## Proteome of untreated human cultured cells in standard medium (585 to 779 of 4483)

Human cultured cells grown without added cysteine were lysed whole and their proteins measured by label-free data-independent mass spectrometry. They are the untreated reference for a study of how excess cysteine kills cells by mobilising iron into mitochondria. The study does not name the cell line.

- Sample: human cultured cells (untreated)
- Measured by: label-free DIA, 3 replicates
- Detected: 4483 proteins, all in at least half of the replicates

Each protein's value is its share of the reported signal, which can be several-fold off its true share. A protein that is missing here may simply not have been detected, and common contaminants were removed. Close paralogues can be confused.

- Protein canopy homolog 2 (CNPY2) [Q9Y2B0] — 0.034%
- Valine--tRNA ligase (VARS1) [P26640] — 0.034%
- Adenylyl cyclase-associated protein 1 (CAP1) [Q01518] — 0.034%
- RNA-splicing ligase RtcB homolog (RTCB) [Q9Y3I0] — 0.034%
- Enoyl-CoA delta isomerase 1, mitochondrial (ECI1) [P42126] — 0.034%
- FACT complex subunit SPT16 (SUPT16H) [Q9Y5B9] — 0.034%
- ADP-sugar pyrophosphatase (NUDT5) [Q9UKK9] — 0.034%
- Pre-mRNA-processing-splicing factor 8 (PRPF8) [Q6P2Q9] — 0.034%
- Eukaryotic translation initiation factor 3 subunit A (EIF3A) [Q14152] — 0.034%
- Inosine-5'-monophosphate dehydrogenase 1 (IMPDH1) [P20839] — 0.034%
- 26S proteasome non-ATPase regulatory subunit 3 (PSMD3) [O43242] — 0.034%
- Heterogeneous nuclear ribonucleoprotein F (HNRNPF) [P52597] — 0.034%
- SUMO-conjugating enzyme UBC9 (UBE2I) [P63279] — 0.034%
- ATPase inhibitor, mitochondrial (ATP5IF1) [Q9UII2] — 0.034%
- Serine/threonine-protein phosphatase PP1-gamma catalytic subunit (PPP1CC) [P36873] — 0.034%
- Ran GTPase-activating protein 1 (RANGAP1) [P46060] — 0.034%
- Tropomyosin 1 (TPM1) [H7BYY1] — 0.034%
- Eukaryotic translation initiation factor 3 subunit D (EIF3D) [O15371] — 0.034%
- formate--tetrahydrofolate ligase (MTHFD1L) [A0A087WVM4] — 0.034%
- Filamin-A (FLNA) [P21333] — 0.033%
- Thioredoxin domain-containing protein 12 (TXNDC12) [O95881] — 0.033%
- Sterol-4-alpha-carboxylate 3-dehydrogenase, decarboxylating (NSDHL) [Q15738] — 0.033%
- Translocon-associated protein subunit alpha (SSR1) [P43307] — 0.033%
- Signal recognition particle 14 kDa protein (SRP14) [P37108] — 0.033%
- Aldehyde dehydrogenase X, mitochondrial (ALDH1B1) [P30837] — 0.033%
- ATP5MF-PTCD1 readthrough (ATP5MF-PTCD1) [G3V325] — 0.033%
- TAR DNA-binding protein 43 (TARDBP) [Q13148] — 0.033%
- Very-long-chain (3R)-3-hydroxyacyl-CoA dehydratase 3 (HACD3) [Q9P035] — 0.033%
- Bifunctional methylenetetrahydrofolate dehydrogenase/cyclohydrolase, mitochondrial (MTHFD2) [P13995] — 0.033%
- Signal recognition particle 9 kDa protein (SRP9) [P49458] — 0.033%
- Heat shock protein 105 kDa (HSPH1) [Q92598] — 0.033%
- Small ribosomal subunit protein mS34 (MRPS34) [P82930] — 0.033%
- Eukaryotic translation initiation factor 2 subunit 3 (EIF2S3) [P41091] — 0.033%
- Moesin (MSN) [P26038] — 0.033%
- Heme oxygenase 2 (HMOX2) [P30519] — 0.033%
- Cytosolic acyl coenzyme A thioester hydrolase (ACOT7) [O00154] — 0.033%
- PRA1 family protein 3 (ARL6IP5) [O75915] — 0.033%
- Elongin-C (ELOC) [Q15369] — 0.033%
- ATP-dependent 6-phosphofructokinase, platelet type (PFKP) [Q01813] — 0.033%
- Annexin A7 (ANXA7) [P20073] — 0.033%
- Tubulin beta-6 chain (TUBB6) [Q9BUF5] — 0.032%
- Adenylosuccinate lyase (ADSL) [P30566] — 0.032%
- Succinate dehydrogenase [ubiquinone] iron-sulfur subunit, mitochondrial (SDHB) [P21912] — 0.032%
- Polyglutamine-binding protein 1 (PQBP1) [O60828] — 0.032%
- Aspartate aminotransferase, mitochondrial (GOT2) [P00505] — 0.032%
- Proteasomal ubiquitin receptor ADRM1 (ADRM1) [Q16186] — 0.032%
- Eukaryotic translation initiation factor 1A, X-chromosomal (EIF1AX) [P47813] — 0.032%
- U2 small nuclear ribonucleoprotein A' (SNRPA1) [P09661] — 0.032%
- 26S proteasome regulatory subunit 4 (PSMC1) [P62191] — 0.032%
- Low molecular weight phosphotyrosine protein phosphatase (ACP1) [P24666] — 0.032%
- U1 small nuclear ribonucleoprotein 70 kDa (SNRNP70) [P08621] — 0.032%
- Protein DEK (DEK) [P35659] — 0.032%
- Vacuolar protein sorting-associated protein VTA1 homolog (VTA1) [Q9NP79] — 0.032%
- Transferrin receptor protein 1 (TFRC) [P02786] — 0.032%
- SAP domain-containing ribonucleoprotein (SARNP) [P82979] — 0.032%
- Glycine--tRNA ligase (GARS1) [P41250] — 0.032%
- Calponin-3 (CNN3) [Q15417] — 0.032%
- Eukaryotic translation initiation factor 3 subunit M (EIF3M) [Q7L2H7] — 0.032%
- Transmembrane emp24 domain-containing protein 10 (TMED10) [P49755] — 0.031%
- Actin-related protein 2/3 complex subunit 4 (ARPC4) [P59998] — 0.031%
- Synaptotagmin binding cytoplasmic RNA interacting protein (SYNCRIP) [A0A7I2YQN2] — 0.031%
- Dihydrolipoyl dehydrogenase, mitochondrial (DLD) [P09622] — 0.031%
- Elongation factor Ts, mitochondrial (TSFM) [P43897] — 0.031%
- Histone-binding protein RBBP4 (RBBP4) [Q09028] — 0.031%
- 26S proteasome non-ATPase regulatory subunit 2 (PSMD2) [Q13200] — 0.031%
- Serine/threonine-protein phosphatase PGAM5, mitochondrial (PGAM5) [Q96HS1] — 0.031%
- Guanine nucleotide-binding protein G(I)/G(S)/G(T) subunit beta-2 (GNB2) [P62879] — 0.031%
- Platelet-activating factor acetylhydrolase IB subunit alpha2 (PAFAH1B2) [P68402] — 0.031%
- Non-selective voltage-gated ion channel VDAC3 (VDAC3) [Q9Y277] — 0.031%
- 4-trimethylaminobutyraldehyde dehydrogenase (ALDH9A1) [P49189] — 0.031%
- Protein transport protein Sec61 subunit beta (SEC61B) [P60468] — 0.031%
- Vimentin (VIM) [P08670] — 0.031%
- SRA stem-loop-interacting RNA-binding protein, mitochondrial (SLIRP) [Q9GZT3] — 0.031%
- Hepatoma-derived growth factor (HDGF) [P51858] — 0.031%
- N-acetylneuraminate-9-phosphate synthase (NANS) [Q9NR45] — 0.031%
- Mitochondrial-processing peptidase subunit beta (PMPCB) [O75439] — 0.03%
- Eukaryotic translation initiation factor 5B (EIF5B) [O60841] — 0.03%
- ENAH actin regulator (ENAH) [A0A0U1RRM6] — 0.03%
- Splicing factor 1 (SF1) [A0A9L9PXR5] — 0.03%
- Proteasome subunit alpha type-2 (PSMA2) [P25787] — 0.03%
- Vacuolar protein sorting-associated protein 35 (VPS35) [Q96QK1] — 0.03%
- COP9 signalosome complex subunit 3 (COPS3) [Q9UNS2] — 0.03%
- 26S proteasome non-ATPase regulatory subunit 11 (PSMD11) [O00231] — 0.03%
- Pyrroline-5-carboxylate reductase 1, mitochondrial (PYCR1) [P32322] — 0.03%
- E3 ubiquitin-protein ligase CHIP (STUB1) [Q9UNE7] — 0.03%
- Phosphoglucomutase-1 (PGM1) [P36871] — 0.03%
- G-rich sequence factor 1 (GRSF1) [Q12849] — 0.03%
- 26S proteasome non-ATPase regulatory subunit 13 (PSMD13) [Q9UNM6] — 0.03%
- Proteasome inhibitor PI31 subunit (PSMF1) [Q92530] — 0.03%
- Aminoacyl tRNA synthase complex-interacting multifunctional protein 1 (AIMP1) [Q12904] — 0.03%
- Protein phosphatase 1G (PPM1G) [O15355] — 0.03%
- Eukaryotic translation initiation factor 4H (EIF4H) [Q15056] — 0.029%
- High mobility group protein B2 (HMGB2) [P26583] — 0.029%
- Large ribosomal subunit protein eL39 (RPL39/RPL39P5) [P62891] — 0.029%
- RNA-binding protein 25 (RBM25) [P49756] — 0.029%
- 26S proteasome non-ATPase regulatory subunit 1 (PSMD1) [Q99460] — 0.029%
- Peptidyl-prolyl cis-trans isomerase FKBP10 (FKBP10) [Q96AY3] — 0.029%
- Exportin-1 (XPO1) [O14980] — 0.029%
- Signal peptide peptidase (HM13) [Q8TCT9] — 0.029%
- Eukaryotic translation initiation factor 3 subunit K (EIF3K) [Q9UBQ5] — 0.029%
- Nicotinamide phosphoribosyltransferase (NAMPT) [P43490] — 0.029%
- Ras-related protein Rab-6A (RAB6A) [P20340] — 0.029%
- Small ribosomal subunit protein uS19 (RPS15) [P62841] — 0.029%
- Transmembrane emp24 domain-containing protein 9 (TMED9) [Q9BVK6] — 0.029%
- Protein NipSnap homolog 1 (NIPSNAP1) [Q9BPW8] — 0.029%
- 26S proteasome non-ATPase regulatory subunit 14 (PSMD14) [O00487] — 0.029%
- ATP-dependent RNA helicase DHX15 (DHX15) [O43143] — 0.029%
- Iron-responsive element-binding protein 2 (IREB2) [P48200] — 0.029%
- Cytochrome c oxidase subunit NDUFA4 (NDUFA4) [O00483] — 0.029%
- 26S proteasome non-ATPase regulatory subunit 4 (PSMD4) [P55036] — 0.029%
- Angio-associated migratory cell protein (AAMP) [Q13685] — 0.029%
- Acidic leucine-rich nuclear phosphoprotein 32 family member E (ANP32E) [Q9BTT0] — 0.029%
- Kinesin light chain 4 (KLC4) [Q9NSK0] — 0.029%
- Mitochondrial import receptor subunit TOM70 (TOMM70) [O94826] — 0.028%
- Eukaryotic translation elongation factor 1 epsilon-1 (EEF1E1) [O43324] — 0.028%
- Amidophosphoribosyltransferase (PPAT) [Q06203] — 0.028%
- Protein-L-isoaspartate(D-aspartate) O-methyltransferase (PCMT1) [P22061] — 0.028%
- Rab GDP dissociation inhibitor alpha (GDI1) [P31150] — 0.028%
- Multiple inositol polyphosphate phosphatase 1 (MINPP1) [Q9UNW1] — 0.028%
- Septin-7 (SEPTIN7) [Q16181] — 0.028%
- Serine/arginine-rich splicing factor 6 (SRSF6) [Q13247] — 0.028%
- MICOS complex subunit MIC60 (IMMT) [Q16891] — 0.028%
- DnaJ homolog subfamily A member 2 (DNAJA2) [O60884] — 0.028%
- Acylglycerol kinase, mitochondrial (AGK) [Q53H12] — 0.028%
- Electrogenic aspartate/glutamate antiporter SLC25A13, mitochondrial (SLC25A13) [Q9UJS0] — 0.028%
- Alcohol dehydrogenase class-3 (ADH5) [P11766] — 0.028%
- Hexokinase-1 (HK1) [P19367] — 0.028%
- Adipocyte plasma membrane-associated protein (APMAP) [Q9HDC9] — 0.028%
- Splicing factor, suppressor of white-apricot homolog (SFSWAP) [Q12872] — 0.028%
- Transmembrane 9 superfamily member 3 (TM9SF3) [Q9HD45] — 0.028%
- Mitochondrial import inner membrane translocase subunit TIM50 (TIMM50) [Q3ZCQ8] — 0.028%
- FERM domain-containing protein (A0A8I5KWQ7) — 0.028%
- DnaJ homolog subfamily C member 7 (DNAJC7) [Q99615] — 0.028%
- Trafficking protein particle complex subunit 3 (TRAPPC3) [O43617] — 0.028%
- Microtubule-associated protein 4 (MAP4) [P27816] — 0.028%
- Adenylosuccinate synthetase isozyme 2 (ADSS2) [P30520] — 0.028%
- Peptidyl-prolyl cis-trans isomerase NIMA-interacting 4 (PIN4) [Q9Y237] — 0.028%
- Zinc finger CCCH domain-containing protein 11A (ZC3H11A) [O75152] — 0.028%
- Src substrate cortactin (CTTN) [Q14247] — 0.028%
- Transcription elongation regulator 1 (TCERG1) [O14776] — 0.028%
- Aspartate aminotransferase, cytoplasmic (GOT1) [P17174] — 0.028%
- Cytochrome b-c1 complex subunit 6, mitochondrial (UQCRH) [P07919] — 0.028%
- Succinate--CoA ligase [ADP/GDP-forming] subunit alpha, mitochondrial (SUCLG1) [P53597] — 0.028%
- Cleavage and polyadenylation specificity factor subunit 6 (CPSF6) [Q16630] — 0.028%
- Probable ATP-dependent RNA helicase DDX17 (DDX17) [Q92841] — 0.028%
- Ataxin-2-like protein (ATXN2L) [Q8WWM7] — 0.028%
- F-actin-capping protein subunit alpha-2 (CAPZA2) [P47755] — 0.028%
- Aldehyde dehydrogenase, mitochondrial (ALDH2) [P05091] — 0.028%
- Protein TFG (TFG) [Q92734] — 0.027%
- LIM and SH3 domain protein 1 (LASP1) [Q14847] — 0.027%
- Protein mago nashi homolog 2 (MAGOHB) [Q96A72] — 0.027%
- Cellular tumor antigen p53 (TP53) [P04637] — 0.027%
- Serpin H1 (SERPINH1) [P50454] — 0.027%
- Dihydrolipoyllysine-residue succinyltransferase component of 2-oxoglutarate dehydrogenase complex, mitochondrial (DLST) [P36957] — 0.027%
- Large ribosomal subunit protein mL37 (MRPL37) [Q9BZE1] — 0.027%
- Cytochrome c oxidase assembly factor 3 homolog, mitochondrial (COA3) [Q9Y2R0] — 0.027%
- Cofilin-2 (CFL2) [Q9Y281] — 0.027%
- Fatty acid CoA ligase Acsl3 (ACSL3) [O95573] — 0.027%
- Coatomer subunit zeta-1 (COPZ1) [P61923] — 0.027%
- Pterin-4-alpha-carbinolamine dehydratase (PCBD1) [P61457] — 0.027%
- DnaJ homolog subfamily A member 1 (DNAJA1) [P31689] — 0.027%
- L-xylulose reductase (DCXR) [Q7Z4W1] — 0.027%
- Eukaryotic translation initiation factor 6 (EIF6) [P56537] — 0.027%
- Alpha-centractin (ACTR1A) [P61163] — 0.027%
- Mitochondrial proton/calcium exchanger protein (LETM1) [O95202] — 0.027%
- DnaJ homolog subfamily C member 8 (DNAJC8) [O75937] — 0.027%
- Actin-related protein 2 (ACTR2) [P61160] — 0.027%
- Exocyst complex component 1 (EXOC1) [Q9NV70] — 0.027%
- Asparagine--tRNA ligase, cytoplasmic (NARS1) [O43776] — 0.027%
- Ubiquitin-conjugating enzyme E2 L3 (UBE2L3) [P68036] — 0.027%
- Profilin (PFN2) [C9J0J7] — 0.027%
- Protein FAM162A (FAM162A) [Q96A26] — 0.027%
- Eukaryotic translation initiation factor 3 subunit L (EIF3L) [Q9Y262] — 0.027%
- NADPH--cytochrome P450 reductase (POR) [P16435] — 0.027%
- Actin-related protein 2/3 complex subunit 3 (ARPC3) [O15145] — 0.027%
- Cytoskeleton-associated protein 4 (CKAP4) [Q07065] — 0.027%
- RNA 3'-terminal phosphate cyclase (RTCA) [O00442] — 0.027%
- Insulin receptor substrate 4 (IRS4) [O14654] — 0.027%
- eIF5-mimic protein 1 (BZW2) [Q9Y6E2] — 0.027%
- F-actin-capping protein subunit beta (CAPZB) [P47756] — 0.026%
- Aconitate hydratase, mitochondrial (ACO2) [Q99798] — 0.026%
- ATP synthase F(0) complex subunit k, mitochondrial (ATP5MK) [Q96IX5] — 0.026%
- Splicing factor U2AF 35 kDa subunit (U2AF1) [Q01081] — 0.026%
- Nucleolar transcription factor 1 (UBTF) [P17480] — 0.026%
- Cytochrome c oxidase subunit 6C (COX6C) [P09669] — 0.026%
- NADH dehydrogenase [ubiquinone] 1 alpha subcomplex subunit 8 (NDUFA8) [P51970] — 0.026%
- Protein FAM136A (FAM136A) [Q96C01] — 0.026%
- Ras-related protein Rab-10 (RAB10) [P61026] — 0.026%
- Small nuclear ribonucleoprotein F (SNRPF) [P62306] — 0.026%
- ATP-dependent RNA helicase DDX39A (DDX39A) [O00148] — 0.026%
- COP9 signalosome complex subunit 1 (GPS1) [Q13098] — 0.026%
- Ubiquitin-conjugating enzyme E2 variant 1 (UBE2V1) [Q13404] — 0.026%
- Histone H1.10 (H1-10) [Q92522] — 0.026%
- NAD(P) transhydrogenase, mitochondrial (NNT) [Q13423] — 0.026%
- Vesicle-trafficking protein SEC22b (SEC22B) [O75396] — 0.026%